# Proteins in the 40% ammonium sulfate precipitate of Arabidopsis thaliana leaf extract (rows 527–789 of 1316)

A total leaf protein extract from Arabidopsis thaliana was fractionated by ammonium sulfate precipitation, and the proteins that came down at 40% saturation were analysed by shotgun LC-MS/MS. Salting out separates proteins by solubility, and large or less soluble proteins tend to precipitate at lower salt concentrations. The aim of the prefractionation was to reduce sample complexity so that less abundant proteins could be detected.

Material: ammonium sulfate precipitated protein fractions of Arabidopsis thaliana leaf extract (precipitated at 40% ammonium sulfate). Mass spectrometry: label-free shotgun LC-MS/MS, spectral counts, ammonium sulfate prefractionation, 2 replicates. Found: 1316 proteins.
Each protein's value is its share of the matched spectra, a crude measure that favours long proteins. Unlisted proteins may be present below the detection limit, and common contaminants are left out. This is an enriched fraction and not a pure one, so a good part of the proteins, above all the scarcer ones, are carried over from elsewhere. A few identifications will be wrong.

Peroxiredoxin-2F, mitochondrial (PRXIIF): 0.048%, known location: mitochondrion; Protein COLD-REGULATED 15B, chloroplastic (COR15B): 0.048%, known location: plastid and chloroplast; 3-isopropylmalate dehydratase small subunit 1 (SSU1): 0.048%, known location: plastid and chloroplast; Polyadenylate-binding protein RBP45B (RBP45B): 0.048%, known location: nucleus; GDP-mannose 3,5-epimerase (At5g28840): 0.048%; Ferredoxin-dependent glutamate synthase 2, chloroplastic (GLU2): 0.048%, known location: plastid and chloroplast; Glutathione S-transferase F10 (GSTF10): 0.048%, known location: cytoplasm and cytosol; Profilin-2 (PRF2): 0.048%, known location: cytoplasm and cytoskeleton; Thylakoid lumenal 17.9 kDa protein, chloroplastic (At4g24930): 0.048%, known location: plastid and chloroplast; Nodulin-related protein 2 (At1g13930): 0.048%; Calvin cycle protein CP12-1, chloroplastic (CP12-1): 0.048%, known location: plastid and chloroplast; Glutathione S-transferase L3 (GSTL3): 0.048%, known location: cytoplasm and cytosol; ATP-citrate synthase alpha chain protein 3 (ACLA-3): 0.048%, known location: cytoplasm and cytosol; Tropinone reductase homolog At1g07440 (At1g07440): 0.048%.
Thioredoxin F1, chloroplastic (At3g02730): 0.048%, known location: plastid and chloroplast; Large ribosomal subunit protein bL21c (RPL21): 0.048%, known location: plastid and chloroplast; Elongation factor 1-beta 2 (At5g19510): 0.048%; Chlororespiratory reduction 6 (CRR6): 0.048%; Monodehydroascorbate reductase, chloroplastic/mitochondrial (MDAR5): 0.048%, known location: plastid and chloroplast; Tubulin alpha-5 chain (TUBA5/TUBA3): 0.048%, known location: cytoplasm and cytoskeleton; Phenylalanine--tRNA ligase, chloroplastic/mitochondrial (At3g58140): 0.048%, known location: plastid and chloroplast; Peptidyl-prolyl cis-trans isomerase CYP19-1 (CYP19-1): 0.048%, known location: cytoplasm; Small ribosomal subunit protein uS8z/uS8w (RPS15AA): 0.048%, known location: cytoplasm; Actin-depolymerizing factor 3 (ADF3): 0.048%, known location: cytoplasm and cytoskeleton; Small ribosomal subunit protein uS7cz/uS7cy (rps7-A): 0.048%, known location: plastid and chloroplast; Aspartate-semialdehyde dehydrogenase, putative (At1g14810): 0.047%; Pyruvate dehydrogenase E1 component subunit beta-1, mitochondrial (PDH2): 0.047%, known location: mitochondrion; Chorismate synthase, chloroplastic (EMB1144): 0.047%, known location: plastid and chloroplast.
Large ribosomal subunit protein uL14x/uL14z/uL14y (RPL23A): 0.047%; Adenosine kinase 2 (ADK2/ADK1): 0.047%, known location: cytoplasm; Alpha-amylase 3, chloroplastic (AMY3): 0.047%, known location: plastid and chloroplast; Diaminopimelate decarboxylase 2, chloroplastic (LYSA2): 0.047%, detected in 1 of 2, known location: plastid and chloroplast; Glutamate--tRNA ligase, chloroplastic/mitochondrial (OVA3): 0.047%, detected in 1 of 2, known location: plastid and chloroplast; Proteasome subunit alpha type-5-B (PAE2): 0.046%, detected in 1 of 2, known location: cytoplasm and nucleus; Translation initiation factor IF-2, chloroplastic (At1g17220): 0.046%, detected in 1 of 2, known location: plastid and chloroplast; Large ribosomal subunit protein eL18y (RPL18B): 0.046%, detected in 1 of 2, known location: cytoplasm; 3-isopropylmalate dehydrogenase 3, chloroplastic (IMDH3): 0.046%, detected in 1 of 2, known location: plastid and chloroplast; Uridine 5'-monophosphate synthase (PYRE-F): 0.045%; 65-kDa microtubule-associated protein 1 (MAP65-1): 0.045%, known location: nucleus and cytoplasm; Diaminopimelate epimerase, chloroplastic (DAPF): 0.045%, known location: plastid and chloroplast; Probable fructokinase-6, chloroplastic (At1g66430): 0.045%, known location: plastid and chloroplast; U2 small nuclear ribonucleoprotein A' (U2A'): 0.045%, known location: nucleus.
Proteasome subunit beta type-4 (PBG1): 0.045%, known location: cytoplasm and nucleus; Alpha/beta-Hydrolases superfamily protein (At1g52510): 0.045%; Cyanate hydratase (CYN): 0.045%; Villin-3 (VLN3): 0.045%, known location: cytoplasm and cytoskeleton; Glyoxylate/succinic semialdehyde reductase 1 (GLYR1): 0.045%, known location: cytoplasm and cytosol; Phosphoethanolamine N-methyltransferase 2 (NMT2): 0.045%, known location: cytoplasm; Protein POST-ILLUMINATION CHLOROPHYLL FLUORESCENCE INCREASE, chloroplastic (PIFI): 0.045%, known location: plastid and chloroplast; Ubiquitin carboxyl-terminal hydrolase 14 (UBP14): 0.045%; AT4g39150/T22F8_50 (At4g39150): 0.045%; T-complex protein 1 subunit gamma (CCT3): 0.045%, known location: cytoplasm; Alkaline/neutral invertase E, chloroplastic (INVE): 0.045%, known location: plastid and chloroplast; 14-3-3-like protein GF14 phi (GRF4): 0.045%, known location: nucleus and cytoplasm; Phosphoglycerate kinase 2, chloroplastic (At1g56190): 0.045%, known location: plastid and chloroplast; 6-phosphofructo-2-kinase/fructose-2,6-bisphosphatase (FKFBP): 0.045%, known location: membrane and cytoplasm.
At1g32160/F3C3_6 (At1g32160): 0.045%; Ubiquitin receptor RAD23c (RAD23C): 0.045%, known location: nucleus and cytoplasm; Soluble inorganic pyrophosphatase 5 (PPA5/PPA1): 0.045%, known location: cytoplasm; AT5g60160/f15l12_20 (DAP1): 0.045%; P-type ATP-ase 1 (PAA1): 0.045%; Peptidyl-prolyl cis-trans isomerase FKBP19, chloroplastic (FKBP19): 0.044%, known location: plastid and chloroplast; Beta-ureidopropionase (PYD3): 0.044%, known location: cytoplasm; Peptidyl-prolyl cis-trans isomerase FKBP16-3, chloroplastic (FKBP16-3): 0.044%, known location: plastid and chloroplast; Thioredoxin Y2, chloroplastic (At1g43560): 0.044%, known location: plastid and chloroplast; Acyl-coenzyme A oxidase 4, peroxisomal (ACX4): 0.044%, known location: glyoxysome and peroxisome; F9L1.8 protein (At1g15140): 0.044%; Large ribosomal subunit protein uL10c (RPL10): 0.044%, known location: plastid and chloroplast; Beta-ketoacyl-[acyl-carrier-protein] synthase III, chloroplastic (At1g62640): 0.044%, known location: plastid and chloroplast; Lactoylglutathione lyase GLX1 (GLX1): 0.044%.
Leucine-rich repeat (LRR) family protein (At3g20820): 0.044%; Large ribosomal subunit protein uL22c (rpl22): 0.044%, known location: plastid and chloroplast; Magnesium-chelatase subunit ChlI-1, chloroplastic (CHLI1): 0.044%, known location: plastid and chloroplast; Plasma membrane-associated cation-binding protein 1 (PCAP1): 0.044%, known location: cell membrane and cytoplasm; Small ribosomal subunit protein uS4c (rps4): 0.044%, known location: plastid and chloroplast; Hevein-like preproprotein (HEL): 0.044%, known location: vacuole; Peroxisomal fatty acid beta-oxidation multifunctional protein MFP2 (MFP2): 0.044%, known location: glyoxysome and peroxisome; GTP-binding nuclear protein Ran-1 (RAN1): 0.044%, known location: nucleus; Sinapoylglucose 1 (SNG1): 0.043%; 6-phosphogluconate dehydrogenase, decarboxylating 3, chloroplastic (PGD3): 0.043%, known location: plastid and chloroplast; Isoamylase 3, chloroplastic (ISA3): 0.043%, known location: plastid and chloroplast; Nicotinate phosphoribosyltransferase 1 (NAPRT1): 0.042%, detected in 1 of 2; Arginase 1, mitochondrial (ARGAH1): 0.042%, detected in 1 of 2, known location: mitochondrion; Bifunctional L-3-cyanoalanine synthase/cysteine synthase D2 (CYSD2): 0.042%, detected in 1 of 2, known location: cytoplasm.
3'(2'),5'-bisphosphate nucleotidase 1 (SAL1): 0.042%, detected in 1 of 2; Cryptochrome-1 (CRY1): 0.042%, detected in 1 of 2, known location: cytoplasm and nucleus; (+)-neomenthol dehydrogenase (SDR1): 0.042%, detected in 1 of 2, known location: cytoplasm; Red chlorophyll catabolite reductase, chloroplastic (RCCR): 0.042%, detected in 1 of 2, known location: plastid and chloroplast; At5g45170 (At5g45170): 0.042%, detected in 1 of 2; Protein TOPLESS (TPL): 0.042%, detected in 1 of 2, known location: nucleus; Phosphoribosylaminoimidazole-succinocarboxamide synthase, chloroplastic (PUR7): 0.041%, known location: plastid and chloroplast; Tyrosine--tRNA ligase, chloroplastic/mitochondrial (EMB2768): 0.041%, known location: plastid and chloroplast; Probable bifunctional methylthioribulose-1-phosphate dehydratase/enolase-phosphatase E1 (DEP1): 0.041%; K(+) efflux antiporter 1, chloroplastic (KEA1): 0.041%, known location: plastid and chloroplast; 1-aminocyclopropane-1-carboxylate oxidase homolog 3 (At1g06650): 0.041%; Phenylalanine ammonia-lyase 3 (PAL3): 0.041%, known location: cytoplasm; Dihydrolipoyllysine-residue acetyltransferase component 5 of pyruvate dehydrogenase complex, chloroplastic (EMB3003): 0.041%, known location: plastid and chloroplast; Single-stranded DNA-binding protein WHY3, chloroplastic (WHY3): 0.041%, known location: plastid and chloroplast.
Importin subunit alpha-1 (IMPA1): 0.041%, known location: nucleus; Alpha-galactosidase 3 (AGAL3): 0.041%, known location: secreted and cell wall; Dehydrodolichyl diphosphate synthase 2 (At5g58770): 0.041%; Isoaspartyl peptidase/L-asparaginase 1 (At5g08100): 0.041%; 3-oxoacyl-[acyl-carrier-protein] reductase, chloroplastic (At1g24360): 0.041%, known location: plastid and chloroplast; Large ribosomal subunit protein eL27x (RPL27C): 0.041%; ATP-dependent Clp protease proteolytic subunit (At1g09130): 0.041%; Fructose-bisphosphate aldolase 3, chloroplastic (FBA3): 0.041%, known location: plastid and chloroplast; Malonyl-CoA decarboxylase family protein (At4g04320): 0.041%; Proteasome subunit alpha type-4-A (PAC1): 0.041%, known location: cytoplasm and nucleus; Cytidine/deoxycytidylate deaminase family protein (GSDA): 0.041%; Glycine-rich RNA-binding protein 8 (RBG8): 0.041%, known location: cytoplasm and nucleus; Coatomer subunit delta (At5g05010): 0.041%, known location: cytoplasm and Golgi; AICARFT/IMPCHase bienzyme family protein (At2g35040): 0.041%.
Large ribosomal subunit protein eL19x (RPL19A): 0.041%; Uncharacterized protein At4g15545 (At4g15545): 0.041%; CBS domain-containing protein CBSX2, chloroplastic (CBSX2): 0.041%, known location: plastid and chloroplast; GDP-mannose 4,6 dehydratase 2 (MUR1): 0.04%; 26S proteasome non-ATPase regulatory subunit 8 homolog A (RPN12A): 0.04%; Large ribosomal subunit protein uL11c (RPL11): 0.04%, known location: plastid and chloroplast; Small ribosomal subunit protein uS19u (RPS15A): 0.04%, known location: cytoplasm; Small ribosomal subunit protein bS20c (RPS20): 0.04%, known location: plastid and chloroplast; UDP-arabinopyranose mutase 1 (RGP1): 0.04%, known location: cytoplasm and cytosol; Adenine nucleotide alpha hydrolases-like superfamily protein (RD2): 0.04%; Inosine-5'-monophosphate dehydrogenase 2 (At1g16350): 0.04%, known location: cytoplasm; TOM1-like protein 3 (TOL3): 0.04%, known location: membrane; 3-oxo-Delta(4,5)-steroid 5-beta-reductase (VEP1): 0.04%; Cell division protein FtsZ homolog 2-1, chloroplastic (FTSZ2-1/FTSZ2-2): 0.04%, known location: plastid and chloroplast.
Actin-2 (ACT2): 0.04%, known location: cytoplasm and cytoskeleton; Small ribosomal subunit protein uS9c (RPS9): 0.04%, known location: plastid and chloroplast; Aspartate aminotransferase 3, chloroplastic (ASP3): 0.04%, known location: plastid and chloroplast; Phosphoglucan phosphatase LSF1, chloroplastic (LSF1): 0.04%, known location: plastid and chloroplast; CBBY-like protein (CBBY): 0.04%, known location: plastid and chloroplast; Thiocyanate methyltransferase 1 (HOL1): 0.04%; 26S proteasome non-ATPase regulatory subunit 1 homolog A (RPN2A): 0.04%; Photosynthetic NDH subunit of lumenal location 5, chloroplastic (PNSL5): 0.04%, known location: plastid and chloroplast; ADP-glucose pyrophosphorylase family protein (F9E10.24): 0.039%, detected in 1 of 2; Small ribosomal subunit protein uS5x (RPS2C/RPS2A/RPS2B): 0.039%, detected in 1 of 2; Aspartate aminotransferase, mitochondrial (ASP1): 0.039%, detected in 1 of 2, known location: mitochondrion; Nodulin/glutamine synthase-like protein (NodGS): 0.039%, detected in 1 of 2; Phosphoglucan phosphatase DSP4, chloroplastic (DSP4): 0.039%, detected in 1 of 2, known location: plastid and chloroplast; Carboxyvinyl-carboxyphosphonate phosphorylmutase, chloroplastic (At1g77060): 0.037%, detected in 1 of 2, known location: plastid and chloroplast.
Peroxisomal OPC-8:0-CoA ligase 1 (4CLL5): 0.037%, detected in 1 of 2, known location: peroxisome; Pullulanase 1, chloroplastic (PU1): 0.037%, detected in 1 of 2, known location: plastid and chloroplast; Adenine nucleotide alpha hydrolases-like superfamily protein (PHOS32): 0.037%, detected in 1 of 2; Succinate--CoA ligase [ADP-forming] subunit alpha-1, mitochondrial (At5g08300): 0.037%, detected in 1 of 2, known location: mitochondrion; Spliceosome-associated protein 130 B (SAP130B): 0.037%, detected in 1 of 2, known location: nucleus; Glutamate-1-semialdehyde 2,1-aminomutase 2, chloroplastic (GSA2): 0.037%, detected in 1 of 2, known location: plastid and chloroplast; Small ribosomal subunit protein uS5z (RPS2A/RPS2B): 0.037%, detected in 1 of 2; Glutathione reductase, cytosolic (At3g24170): 0.037%, detected in 1 of 2, known location: cytoplasm; Pyruvate, phosphate dikinase regulatory protein 1, chloroplastic (RP1): 0.037%, detected in 1 of 2, known location: plastid and chloroplast; Patellin-4 (PATL4): 0.037%, detected in 1 of 2, known location: membrane and cytoplasm; AT3g28220/T19D11_3 (At3g28220): 0.037%; Peptidyl-prolyl cis-trans isomerase CYP18-3 (CYP18-3): 0.037%, known location: cytoplasm; UDP-glycosyltransferase 74C1 (UGT74C1): 0.037%; Carboxyl-terminal-processing peptidase 2, chloroplastic (CTPA2): 0.037%, known location: plastid and chloroplast.
4-coumarate--CoA ligase-like 7 (4CLL7): 0.037%, known location: peroxisome; Acetolactate synthase small subunit 1, chloroplastic (AHASS1): 0.037%, known location: plastid and chloroplast; Golgi-localized GRIP domain-containing protein (ATGRIP): 0.037%; [Fructose-bisphosphate aldolase]-lysine N-methyltransferase, chloroplastic (LSMT-L): 0.037%, known location: plastid and chloroplast; Hsp70-Hsp90 organizing protein 2 (HOP2): 0.037%, known location: cytoplasm and nucleus; TOM1-like protein 1 (TOL1): 0.037%, known location: membrane; Root phototropism protein 2 (RPT2): 0.037%; Glutathione S-transferase DHAR1, mitochondrial (DHAR1): 0.037%, known location: mitochondrion and cytoplasm; Thioredoxin superfamily protein (At5g65840): 0.037%; Acylamino-acid-releasing enzyme (AARE): 0.037%, known location: cytoplasm and nucleus; 2-oxoglutarate dehydrogenase, E1 component (MPA24.10): 0.037%; Endoplasmin homolog (HSP90-7): 0.036%, known location: endoplasmic reticulum; Phosphoadenosine phosphosulfate (PAPS) reductase family protein (At5g03430): 0.036%; Thioredoxin M2, chloroplastic (TRXM2): 0.036%, known location: plastid and chloroplast.
At3g05625 (At3g05625): 0.036%; Chloroplastic lipocalin (CHL): 0.036%, known location: plastid and chloroplast; Probable 3-hydroxyisobutyrate dehydrogenase-like 1, mitochondrial (At4g29120): 0.036%, known location: mitochondrion; N-acyl-aliphatic-L-amino acid amidohydrolase (AQI): 0.036%; Phosphoglycolate phosphatase 1A, chloroplastic (PGLP1A/PGLP1B): 0.036%, known location: plastid and chloroplast; 4-hydroxy-tetrahydrodipicolinate synthase 2, chloroplastic (DHDPS2): 0.036%, known location: plastid and chloroplast; Long chain acyl-CoA synthetase 4 (LACS4): 0.036%; Protein DJ-1 homolog A (DJ1A): 0.036%, known location: cytoplasm and cytosol; AT3g56130/F18O21_90 (BLP3): 0.036%; Large ribosomal subunit protein uL24c (RPL24): 0.036%, known location: plastid and chloroplast; Leucine-rich repeat (LRR) family protein (At1g33590): 0.036%; AT3g56060/F18O21_20 (At3g56060): 0.036%; Large ribosomal subunit protein eL20y (RPL18AB): 0.036%; ATP-dependent 6-phosphofructokinase 5, chloroplastic (PFK5): 0.036%, known location: plastid and chloroplast.
T-complex protein 1 subunit delta (CCT4): 0.036%, known location: cytoplasm; Glutamyl-tRNA(Gln) amidotransferase subunit A, chloroplastic/mitochondrial (GATA): 0.036%, known location: mitochondrion and plastid; Small ribosomal subunit protein uS17c (RPS17): 0.036%, known location: plastid and chloroplast; Large ribosomal subunit protein eL24y (RPL24B/RPL24A): 0.036%, known location: cytoplasm and nucleus; Ornithine transcarbamylase, chloroplastic (OTC): 0.036%, known location: plastid and chloroplast; AT4G23670 protein (At4g23670): 0.036%; Thiohydroximate-O-sulfate sulfur/sulfate-lyase (nitrile-forming) NSP5 (NSP5): 0.036%; Small ribosomal subunit protein eS25w (RPS25E): 0.035%; Aminopeptidase M1 (APM1): 0.035%, known location: membrane and microsome membrane; Soluble inorganic pyrophosphatase 6, chloroplastic (PPA6): 0.035%, known location: plastid and chloroplast; Gamma-glutamyl peptidase 1 (GGP1): 0.035%, known location: cytoplasm and cytosol; Small ribosomal subunit protein uS2c (rps2): 0.035%, known location: plastid and chloroplast; ATP-dependent Clp protease proteolytic subunit-related protein 4, chloroplastic (CLPR4): 0.035%, known location: plastid and chloroplast; Dehydrin ERD14 (ERD14): 0.035%.
Small ribosomal subunit protein uS17x (RPS11C): 0.033%, detected in 1 of 2, known location: cytoplasm; Proteasome subunit alpha type-7-A (PAD1): 0.033%, detected in 1 of 2, known location: cytoplasm and nucleus; 2-isopropylmalate synthase 2, chloroplastic (IPMS2): 0.033%, detected in 1 of 2, known location: plastid and chloroplast; Arginine biosynthesis bifunctional protein ArgJ, chloroplastic (At2g37500): 0.033%, detected in 1 of 2, known location: plastid and chloroplast; Peptide methionine sulfoxide reductase B1, chloroplastic (MSRB1): 0.033%, detected in 1 of 2, known location: plastid and chloroplast; Regulatory particle non-ATPase 13 (RPN13): 0.033%; Phosphoenolpyruvate carboxykinase (ATP) 1 (PCK1): 0.033%, known location: cytoplasm; Nuclear-pore anchor (NUA): 0.033%, known location: nucleus and nuclear pore complex; Eukaryotic aspartyl protease family protein (At1g03230): 0.033%; Protein HHL1, chloroplastic (HHL1): 0.033%, known location: plastid and chloroplast; Proline iminopeptidase (PIP): 0.033%, known location: cytoplasm; Nuclear transport factor 2 (NTF2): 0.033%, known location: cytoplasm and nucleus; Large ribosomal subunit protein uL5y/uL5x/uL5w (RPL11B/RPL11A): 0.033%, known location: nucleus and cytoplasm; Cytochrome P450 97B3, chloroplastic (CYP97B3): 0.033%, known location: plastid and chloroplast.
Peptidyl-prolyl cis-trans isomerase FKBP13, chloroplastic (FKBP13): 0.033%, known location: plastid and chloroplast; Protein BTR1 (BTR1): 0.033%, known location: cytoplasm; Mitogen-activated protein kinase 6 (MPK6): 0.033%, known location: cytoplasm and nucleus; Proteasome subunit alpha type-2-A (PAB1): 0.033%, known location: cytoplasm and nucleus; AT5g11580/F15N18_170 (At5g11580): 0.033%; ATP-dependent Clp protease ATP-binding subunit CLPT2, chloroplastic (CLPT2): 0.033%, known location: plastid and chloroplast; PsbP domain-containing protein 4, chloroplastic (PPD4): 0.033%, known location: plastid and chloroplast; Thioredoxin M4, chloroplastic (At3g15360): 0.032%, known location: plastid and chloroplast; S-formylglutathione hydrolase (SFGH): 0.032%; Large ribosomal subunit protein uL16z (RPL10A/RPL10C): 0.032%, known location: cytoplasm and nucleus; FAD/NAD(P)-binding oxidoreductase family protein (F11F8_15): 0.032%; Monodehydroascorbate reductase 2 (MDAR2): 0.032%, known location: cytoplasm; Putative lipid-binding protein At4g00165 (At4g00165): 0.032%, known location: secreted; UDP-glucuronic acid decarboxylase 5 (UXS5): 0.032%, known location: cytoplasm.
UDP-glucose 6-dehydrogenase 4 (UGD4): 0.032%; Nucleoside diphosphate kinase III, chloroplastic/mitochondrial (NDPK3): 0.032%, known location: plastid and chloroplast; ATP-dependent Clp protease ATP-binding subunit CLPT1, chloroplastic (CLPT1): 0.032%, known location: plastid and chloroplast; Bifunctional purple acid phosphatase 26 (PAP26): 0.032%, known location: vacuole; RmlC-like jelly roll fold protein (At1g19130): 0.032%; Pyruvate dehydrogenase E1 component subunit alpha-1, mitochondrial (E1 ALPHA): 0.032%, known location: mitochondrion; Protein HLB1 (HLB1): 0.032%, known location: cytoplasm and endomembrane system; Protein YCF54, chloroplastic (YCF54): 0.032%, known location: plastid and chloroplast; Plastid transcriptionally active 4 (PTAC4): 0.032%; Farnesyl pyrophosphate synthase 1, mitochondrial (FPS1): 0.032%, known location: mitochondrion and cytoplasm; Uncharacterized protein At2g34460, chloroplastic (At2g34460): 0.032%, known location: plastid and chloroplast; Calcium-binding EF-hand family protein (At2g44310): 0.032%; soluble epoxide hydrolase (SEH): 0.032%; Small ribosomal subunit protein bS16cy (RPS16-1): 0.032%, known location: plastid and chloroplast.
Enhancer of mRNA-decapping protein 4 (VCS): 0.032%, known location: cytoplasm and p-body; Protein THYLAKOID FORMATION 1, chloroplastic (THF1): 0.032%, known location: plastid and chloroplast; Protein DJ-1 homolog B (DJ1B): 0.032%, known location: plastid and chloroplast; Large ribosomal subunit protein bL27c (RPL27): 0.032%, known location: plastid and chloroplast; DUF538 family protein (At3g07470): 0.032%; Zeaxanthin epoxidase, chloroplastic (ZEP): 0.032%, known location: plastid and chloroplast; Alanine aminotransferase 2, mitochondrial (ALAAT2): 0.032%, known location: mitochondrion; NAD(P)-binding Rossmann-fold superfamily protein (At3g20790): 0.032%; Thioredoxin O1, mitochondrial (At2g35010): 0.032%, known location: mitochondrion; Branched-chain-amino-acid aminotransferase 5, chloroplastic (BCAT5): 0.032%, known location: plastid and chloroplast; Small ribosomal subunit protein uS13z/uS13y/uS13x (RPS18A): 0.032%, known location: cytoplasm; Fumarate hydratase 2 (FUM2): 0.032%, known location: cytoplasm and cytosol; ATP-dependent Clp protease proteolytic subunit 4, chloroplastic (CLPP4): 0.032%, known location: plastid and chloroplast; Flavonol-3-O-rhamnosyltransferase (UGT78D1): 0.032%.
Obg-like ATPase 1 (At1g56050): 0.032%; Pyruvate dehydrogenase E1 component subunit alpha-2, mitochondrial (IAR4): 0.032%, known location: mitochondrion; Methionine aminotransferase BCAT4 (BCAT4): 0.032%, known location: cytoplasm; Adenylyl cyclase-associated protein (CAP1): 0.032%; Large ribosomal subunit protein uL22y (RPL17B/RPL17A): 0.032%; Protein REDUCED CHLOROPLAST COVERAGE 1 (REC1): 0.032%, known location: nucleus and cytoplasm; 14-3-3-like protein GF14 nu (GRF7): 0.032%, known location: nucleus and cytoplasm; Phenylalanine--tRNA ligase beta subunit, cytoplasmic (At1g72550): 0.032%, known location: cytoplasm and cytosol; Small ribosomal subunit protein uS12y (RPS23B): 0.032%; Small ribosomal subunit protein uS11x (RPS14C): 0.031%, detected in 1 of 2, known location: cytoplasm; ARM repeat superfamily protein (emb2734): 0.031%, detected in 1 of 2.